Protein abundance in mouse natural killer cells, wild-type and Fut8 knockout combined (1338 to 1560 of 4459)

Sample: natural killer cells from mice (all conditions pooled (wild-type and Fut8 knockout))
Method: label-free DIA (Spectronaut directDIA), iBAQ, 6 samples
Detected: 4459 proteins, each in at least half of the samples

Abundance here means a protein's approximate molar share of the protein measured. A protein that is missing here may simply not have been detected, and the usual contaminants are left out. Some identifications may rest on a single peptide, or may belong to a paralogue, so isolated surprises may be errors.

Lamtor2 (Ragulator complex protein LAMTOR2) [Q9JHS3]: 76 ppm; Pdcl3 (Phosducin-like protein 3) [Q8BVF2]: 76 ppm; Nudt16 (U8 snoRNA-decapping enzyme) [Q6P3D0]: 76 ppm; Mtarc2 (Mitochondrial amidoxime reducing component 2) [Q922Q1]: 76 ppm; Akr7a2 (Aflatoxin B1 aldehyde reductase member 2) [Q8CG76]: 76 ppm; Ap1s1 (AP-1 complex subunit sigma-1A) [P61967]: 76 ppm; Cybc1 (Cytochrome b-245 chaperone 1) [Q3TYS2]: 76 ppm; Vkorc1 (Vitamin K epoxide reductase complex subunit 1) [Q9CRC0]: 75 ppm, found in 5 of 6; Atp6v0d1 (V-type proton ATPase subunit d 1) [P51863]: 75 ppm; Rnf114 (E3 ubiquitin-protein ligase RNF114) [Q9ET26]: 75 ppm; Pex3 (Peroxisomal biogenesis factor 3) [Q9QXY9]: 75 ppm; Snx18 (Sorting nexin) [Q8C788]: 75 ppm; Septin6 (Septin-6) [Q9R1T4]: 75 ppm; Faf2 (FAS-associated factor 2) [Q3TDN2]: 75 ppm; Nup35 (Nucleoporin NUP35) [Q8R4R6]: 75 ppm; Prps2 (Ribose-phosphate pyrophosphokinase 2) [Q9CS42]: 75 ppm.
Lig1 (DNA ligase) [Q3U4X8]: 75 ppm; Ndrg1 (Protein NDRG1) [Q62433]: 74 ppm; Rpa3 (Replication protein A 14 kDa subunit) [Q9CQ71]: 74 ppm; Spr (Sepiapterin reductase) [Q91XH5]: 74 ppm; Plekho2 (Pleckstrin homology domain-containing family O member 2) [Q8K124]: 74 ppm; Ctsb (Cathepsin B) [P10605]: 74 ppm; Vamp3 (Vesicle-associated membrane protein 3) [P63024]: 74 ppm; Sbds (Ribosome maturation protein SBDS) [P70122]: 74 ppm; Nubp1 (Cytosolic Fe-S cluster assembly factor NUBP1) [Q9R060]: 74 ppm; Ccdc88b (Coiled-coil domain-containing protein 88B) [Q4QRL3]: 74 ppm; Nsf (Vesicle-fusing ATPase) [P46460]: 74 ppm; Dr1 (Protein Dr1) [Q91WV0]: 74 ppm; Gsn (Gelsolin) [P13020]: 74 ppm; Hsd17b8 ((3R)-3-hydroxyacyl-CoA dehydrogenase) [P50171]: 74 ppm; Adi1 (Acireductone dioxygenase) [Q99JT9]: 73 ppm; Coro7 (Coronin-7) [Q9D2V7]: 73 ppm.
Ppp2r5a (Serine/threonine-protein phosphatase 2A 56 kDa regulatory subunit alpha isoform) [Q6PD03]: 73 ppm; Ncbp1 (Nuclear cap-binding protein subunit 1) [Q3UYV9]: 73 ppm; Gdi1 (Rab GDP dissociation inhibitor alpha) [P50396]: 73 ppm; Actr1a (Alpha-centractin) [P61164]: 73 ppm; Tuba1c (Tubulin alpha-1C chain) [P68373]: 73 ppm; Ufd1 (Ubiquitin recognition factor in ER-associated degradation protein 1) [P70362]: 73 ppm; Rfc5 (Replication factor C subunit 5) [Q9D0F6]: 73 ppm; Lilrb4a (Leukocyte immunoglobulin-like receptor subfamily B member 4A) [Q64281]: 72 ppm; Qki (KH domain-containing RNA-binding protein QKI) [Q9QYS9]: 72 ppm; Ptgr2 (Prostaglandin reductase 2) [Q8VDQ1]: 72 ppm; Srrm2 (Serine/arginine repetitive matrix protein 2) [Q8BTI8]: 72 ppm; Spry2 (Protein sprouty homolog 2) [Q9QXV8]: 72 ppm; Ggct (Gamma-glutamylcyclotransferase) [Q9D7X8]: 72 ppm; Mrps17 (Small ribosomal subunit protein uS17m) [Q9CQE3]: 72 ppm; Pml (Protein PML) [Q60953]: 72 ppm; Nek7 (Serine/threonine-protein kinase Nek7) [Q9ES74]: 72 ppm.
Hint2 (Adenosine 5'-monophosphoramidase HINT2) [Q9D0S9]: 72 ppm; Csl (Citrate synthase) [Q80X68]: 72 ppm; Lims1 (LIM and senescent cell antigen-like-containing domain protein) [A0A5F8MPJ3]: 72 ppm; Nipsnap3b (Protein NipSnap homolog 3B) [Q9CQE1]: 72 ppm; Man2b1 (Lysosomal alpha-mannosidase) [O09159]: 72 ppm; Dnmt1 (DNA (cytosine-5)-methyltransferase 1) [P13864]: 71 ppm; Mta3 (Metastasis-associated protein MTA3) [Q924K8]: 71 ppm; Emc3 (ER membrane protein complex subunit 3) [Q99KI3]: 71 ppm; Cfdp1 (Craniofacial development protein 1) [O88271]: 71 ppm; Tmem97 (Sigma intracellular receptor 2) [Q8VD00]: 71 ppm; Selenoh (Selenoprotein H) [Q3UQA7]: 71 ppm; Ube2g2 (Ubiquitin-conjugating enzyme E2 G2) [P60605]: 71 ppm; Ppme1 (Protein phosphatase methylesterase 1) [Q8BVQ5]: 71 ppm; Zmpste24 (CAAX prenyl protease 1 homolog) [Q80W54]: 70 ppm; U2surp (U2 snRNP-associated SURP motif-containing protein) [Q6NV83]: 70 ppm; Ctps1 (CTP synthase 1) [P70698]: 70 ppm.
Smc2 (Structural maintenance of chromosomes protein 2) [Q8CG48]: 70 ppm; Tmem106b (Transmembrane protein 106B) [Q80X71]: 70 ppm; Fdxr (NADPH:adrenodoxin oxidoreductase, mitochondrial) [Q61578]: 70 ppm; Erlin2 (Erlin-2) [Q8BFZ9]: 70 ppm; Kpna1 (Importin subunit alpha-5) [Q60960]: 70 ppm; Emc7 (Endoplasmic reticulum membrane protein complex subunit 7) [Q9EP72]: 70 ppm; Add1 (Alpha-adducin) [Q9QYC0]: 70 ppm; Mrps34 (Small ribosomal subunit protein mS34) [Q9JIK9]: 70 ppm; H2-T23 (H-2 class I histocompatibility antigen, D-37 alpha chain) [P06339]: 70 ppm; Cops3 (COP9 signalosome complex subunit 3) [O88543]: 70 ppm; Man2b2 (Epididymis-specific alpha-mannosidase) [O54782]: 70 ppm; Vat1 (Synaptic vesicle membrane protein VAT-1 homolog) [Q62465]: 70 ppm; Hsd17b4 (Peroxisomal multifunctional enzyme type 2) [P51660]: 70 ppm; Phpt1 (14 kDa phosphohistidine phosphatase) [Q9DAK9]: 70 ppm; Ssu72 (RNA polymerase II subunit A C-terminal domain phosphatase SSU72) [Q9CY97]: 70 ppm; Mavs (Mitochondrial antiviral-signaling protein) [Q8VCF0]: 69 ppm.
Gbp9 (Guanylate-binding protein 9) [Q8BTS3]: 69 ppm; Rraga (Ras-related GTP-binding protein A) [Q80X95]: 69 ppm; Ap2a1 (AP-2 complex subunit alpha-1) [P17426]: 69 ppm; Cnp (2',3'-cyclic-nucleotide 3'-phosphodiesterase) [P16330]: 69 ppm; Eif2ak2 (Interferon-induced, double-stranded RNA-activated protein kinase) [Q03963]: 69 ppm; Echdc1 (Ethylmalonyl-CoA decarboxylase) [Q9D9V3]: 69 ppm; Tsfm (Elongation factor Ts, mitochondrial) [Q9CZR8]: 69 ppm; Sf3b4 (Splicing factor 3B subunit 4) [Q8QZY9]: 69 ppm; Acta1 (Actin, alpha skeletal muscle) [P68134]: 69 ppm; Bet1 (BET1 homolog) [O35623]: 69 ppm; Scfd1 (Sec1 family domain-containing protein 1) [Q8BRF7]: 69 ppm; Ubqln2 (Ubiquilin-2) [Q9QZM0]: 69 ppm; Mtrex (Exosome RNA helicase MTR4) [Q9CZU3]: 69 ppm; Sart1 (U4/U6.U5 tri-snRNP-associated protein 1) [Q9Z315]: 69 ppm; Emc8 (ER membrane protein complex subunit 8) [O70378]: 68 ppm; Basp1 (Brain acid soluble protein 1) [Q91XV3]: 68 ppm.
Dstn (Destrin) [Q9R0P5]: 68 ppm; Atg5 (Autophagy protein 5) [Q99J83]: 68 ppm; Nck1 (SH2/SH3 adapter protein Nck1) [Q99M51]: 68 ppm; Rtn4 (Reticulon-4) [Q99P72]: 68 ppm; Copg2 (Coatomer subunit gamma-2) [Q9QXK3]: 68 ppm; Wdr5 (WD repeat-containing protein 5) [P61965]: 68 ppm; Trnt1 (CCA tRNA nucleotidyltransferase 1, mitochondrial) [Q8K1J6]: 68 ppm; Tsr1 (Pre-rRNA-processing protein TSR1 homolog) [Q5SWD9]: 68 ppm; Emg1 (Ribosomal RNA small subunit methyltransferase NEP1) [O35130]: 68 ppm; Stub1 (E3 ubiquitin-protein ligase CHIP) [Q9WUD1]: 67 ppm; Q9D937 (Uncharacterized protein C11orf98 homolog): 67 ppm; Emc6 (ER membrane protein complex subunit 6) [Q9CQW0]: 67 ppm; Cstf1 (Cleavage stimulation factor subunit 1) [Q99LC2]: 67 ppm; Dhrs1 (Dehydrogenase/reductase SDR family member 1) [Q99L04]: 67 ppm; Limd2 (LIM domain-containing protein 2) [Q8BGB5]: 67 ppm; Timm44 (Mitochondrial import inner membrane translocase subunit TIM44) [O35857]: 67 ppm.
Snrpc (U1 small nuclear ribonucleoprotein C) [Q62241]: 67 ppm; Tomm70 (Mitochondrial import receptor subunit TOM70) [Q9CZW5]: 67 ppm; Arhgap30 (Rho GTPase-activating protein 30) [E9QMX7]: 66 ppm; Xrn2 (5'-3' exoribonuclease 2) [Q9DBR1]: 66 ppm; Pgm2 (Phosphopentomutase) [Q7TSV4]: 66 ppm; Cul3 (Cullin-3) [Q9JLV5]: 66 ppm; Alb (Albumin) [P07724]: 66 ppm; Necap2 (Adaptin ear-binding coat-associated protein 2) [Q9D1J1]: 66 ppm; Ccdc124 (Coiled-coil domain-containing protein 124) [Q9D8X2]: 66 ppm; Degs1 (Sphingolipid delta(4)-desaturase DES1) [O09005]: 66 ppm; Msra (Mitochondrial peptide methionine sulfoxide reductase) [Q9D6Y7]: 66 ppm; Malt1 (Mucosa-associated lymphoid tissue lymphoma translocation protein 1 homolog) [Q2TBA3]: 65 ppm; Hmox2 (Heme oxygenase 2) [O70252]: 65 ppm; Tsg101 (Tumor susceptibility gene 101 protein) [Q61187]: 65 ppm; Tyms (Thymidylate synthase) [P07607]: 65 ppm; Stat6 (Signal transducer and transcription activator 6) [P52633]: 65 ppm.
Stat5a (Signal transducer and activator of transcription 5A) [P42230]: 65 ppm; Klra4 (Killer cell lectin-like receptor 4) [Q60651]: 65 ppm; Slc38a2 (Sodium-coupled neutral amino acid symporter 2) [Q8CFE6]: 65 ppm; Acaca (Acetyl-CoA carboxylase 1) [Q5SWU9]: 65 ppm; Vps26b (Vacuolar protein sorting-associated protein 26B) [Q8C0E2]: 65 ppm; Golt1b (Vesicle transport protein GOT1B) [Q9CR60]: 65 ppm; Fxr1 (RNA-binding protein FXR1) [Q61584]: 65 ppm; Ripk3 (Receptor-interacting serine/threonine-protein kinase 3) [Q9QZL0]: 65 ppm; Cox7a2 (Cytochrome c oxidase subunit 7A2, mitochondrial) [P48771]: 65 ppm; Mbd2 (Methyl-CpG-binding domain protein 2) [Q9Z2E1]: 64 ppm; Ndufa6 (NADH dehydrogenase [ubiquinone] 1 alpha subcomplex subunit 6) [Q9CQZ5]: 64 ppm; Ppp6r1 (Serine/threonine-protein phosphatase 6 regulatory subunit 1) [Q7TSI3]: 64 ppm; Timm10 (Mitochondrial import inner membrane translocase subunit Tim10) [P62073]: 64 ppm; Ccdc47 (PAT complex subunit CCDC47) [Q9D024]: 64 ppm; Stat4 (Signal transducer and activator of transcription) [Q3V157]: 64 ppm; Ech1 (Delta(3,5)-Delta(2,4)-dienoyl-CoA isomerase, mitochondrial) [O35459]: 64 ppm.
Aak1 (AP2-associated protein kinase 1) [A0A571BEI2]: 64 ppm; Smap (Small acidic protein) [Q9R0P4]: 63 ppm; Mrpl16 (Large ribosomal subunit protein uL16m) [Q99N93]: 63 ppm; Prkab1 (5'-AMP-activated protein kinase subunit beta-1) [Q9R078]: 63 ppm; Acin1 (Apoptotic chromatin condensation inducer in the nucleus) [Q9JIX8]: 63 ppm; Csde1 (Cold shock domain-containing protein E1) [Q91W50]: 63 ppm; Dapk2 (Death-associated protein kinase 2) [Q8VDF3]: 63 ppm; Galnt1 (Polypeptide N-acetylgalactosaminyltransferase 1) [O08912]: 63 ppm; Bcl10 (B-cell lymphoma/leukemia 10) [Q9Z0H7]: 63 ppm; Ppp1r11 (E3 ubiquitin-protein ligase PPP1R11) [Q8K1L5]: 63 ppm; Prpsap2 (Phosphoribosyl pyrophosphate synthase-associated protein 2) [Q8R574]: 63 ppm; Emc2 (ER membrane protein complex subunit 2) [Q9CRD2]: 63 ppm; Mgat2 (Alpha-1,6-mannosyl-glycoprotein 2-beta-N-acetylglucosaminyltransferase) [Q921V5]: 63 ppm; Bop1 (Ribosome biogenesis protein BOP1) [P97452]: 63 ppm; Creg1 (Protein CREG1) [O88668]: 62 ppm; Zpr1 (Zinc finger protein ZPR1) [Q62384]: 62 ppm.
Cd55 (Complement decay-accelerating factor, GPI-anchored) [Q61475]: 62 ppm; Tsnax (Translin-associated protein X) [Q9QZE7]: 62 ppm; Afg3l2 (Mitochondrial inner membrane m-AAA protease component AFG3L2) [Q8JZQ2]: 62 ppm; Ndufb8 (NADH dehydrogenase [ubiquinone] 1 beta subcomplex subunit 8, mitochondrial) [Q9D6J5]: 62 ppm; Mrpl15 (Large ribosomal subunit protein uL15m) [Q9CPR5]: 62 ppm; Acad9 (Complex I assembly factor ACAD9, mitochondrial) [Q8JZN5]: 62 ppm; Napsa (Napsin-A) [O09043]: 62 ppm; Supt5h (Transcription elongation factor SPT5) [O55201]: 62 ppm; Atp6v1f (V-type proton ATPase subunit F) [Q9D1K2]: 62 ppm; Unc13d (Protein unc-13 homolog D) [B2RUP2]: 62 ppm; Unc119b (Protein unc-119 homolog B) [Q8C4B4]: 62 ppm; Bid (BH3-interacting domain death agonist) [P70444]: 62 ppm; Mrpl11 (Large ribosomal subunit protein uL11m) [Q9CQF0]: 62 ppm; Elp3 (Elongator complex protein 3) [Q9CZX0]: 62 ppm; Lsm14a (Protein LSM14 homolog A) [Q8K2F8]: 61 ppm; Polr2b (DNA-directed RNA polymerase II subunit RPB2) [Q8CFI7]: 61 ppm.
Crlf3 (Cytokine receptor-like factor 3) [Q9Z2L7]: 61 ppm; Top2a (DNA topoisomerase 2-alpha) [Q01320]: 61 ppm; Inpp1 (Inositol polyphosphate 1-phosphatase) [P49442]: 61 ppm; Ptpn11 (Tyrosine-protein phosphatase non-receptor type 11) [P35235]: 61 ppm; Scrn2 (Secernin-2) [Q8VCA8]: 61 ppm; Dctn3 (Dynactin subunit 3) [Q9Z0Y1]: 61 ppm; Atp2b1 (Plasma membrane calcium-transporting ATPase 1) [G5E829]: 61 ppm; Rfc3 (Replication factor C subunit 3) [Q8R323]: 61 ppm; Araf (Serine/threonine-protein kinase A-Raf) [P04627]: 61 ppm; Oas3 (2'-5'-oligoadenylate synthase 3) [Q8VI93]: 61 ppm; Nup54 (Nuclear pore complex protein Nup54) [Q8BTS4]: 61 ppm; Sart3 (Spliceosome associated factor 3, U4/U6 recycling protein) [Q9JLI8]: 61 ppm; Dnajb1 (DnaJ homolog subfamily B member 1) [Q9QYJ3]: 61 ppm; Polr2c (DNA-directed RNA polymerase II subunit RPB3) [P97760]: 60 ppm; Pgp (Glycerol-3-phosphate phosphatase) [Q8CHP8]: 60 ppm; Nfkb1 (Nuclear factor NF-kappa-B p105 subunit) [P25799]: 60 ppm.
Erg28 (Ergosterol biosynthetic protein 28 homolog) [Q9ERY9]: 60 ppm; Lancl1 (Glutathione S-transferase LANCL1) [O89112]: 60 ppm; Poldip3 (Polymerase delta-interacting protein 3) [Q8BG81]: 60 ppm; Rrm1 (Ribonucleoside-diphosphate reductase large subunit) [P07742]: 60 ppm; Ddx42 (ATP-dependent RNA helicase DDX42) [Q810A7]: 60 ppm; Actbl2 (Beta-actin-like protein 2) [Q8BFZ3]: 60 ppm; Mrpl18 (Large ribosomal subunit protein uL18m) [Q9CQL5]: 60 ppm; Nop16 (Nucleolar protein 16) [Q9CPT5]: 60 ppm; Lpxn (Leupaxin) [Q99N69]: 59 ppm; FAM120A (Constitutive coactivator of PPAR-gamma-like protein 1) [Q6A0A9]: 59 ppm; Dock10 (Dedicator of cytokinesis protein 10) [Q8BZN6]: 59 ppm; Imp3 (U3 small nucleolar ribonucleoprotein protein IMP3) [Q921Y2]: 59 ppm; Nfkb2 (Nuclear factor NF-kappa-B p100 subunit) [Q9WTK5]: 59 ppm; Ctps2 (CTP synthase 2) [P70303]: 59 ppm; Prpf31 (U4/U6 small nuclear ribonucleoprotein Prp31) [Q8CCF0]: 59 ppm; Iah1 (Isoamyl acetate-hydrolyzing esterase 1 homolog) [Q9DB29]: 59 ppm.
Wdr82 (WD repeat-containing protein 82) [Q8BFQ4]: 59 ppm; Ubl4a (Ubiquitin-like protein 4A) [P21126]: 59 ppm; Klra9 (Killer cell lectin-like receptor subfamily A member 9) [Q2TJJ8]: 59 ppm; Rnaseh2a (Ribonuclease H2 subunit A) [Q9CWY8]: 59 ppm; Arhgap9 (ArhGAP9) [Q1HDU4]: 59 ppm; Tubb1 (Tubulin beta-1 chain) [A2AQ07]: 59 ppm; Uqcr11 (Cytochrome b-c1 complex subunit 10) [Q9CPX8]: 59 ppm; Brix1 (Ribosome biogenesis protein BRX1 homolog) [Q9DCA5]: 59 ppm; Prkag1 (5'-AMP-activated protein kinase subunit gamma-1) [O54950]: 59 ppm; Eif2b1 (Translation initiation factor eIF2B subunit alpha) [Q99LC8]: 59 ppm; Stap1 (Signal-transducing adaptor protein 1) [Q9JM90]: 59 ppm; Ncapd2 (Condensin complex subunit 1) [A0A0R4J0H7]: 58 ppm; Stx6 (Syntaxin-6) [Q9JKK1]: 58 ppm; Ric8a (Chaperone Ric-8A) [Q3TIR3]: 58 ppm; Ppa2 (Inorganic pyrophosphatase 2, mitochondrial) [Q91VM9]: 58 ppm.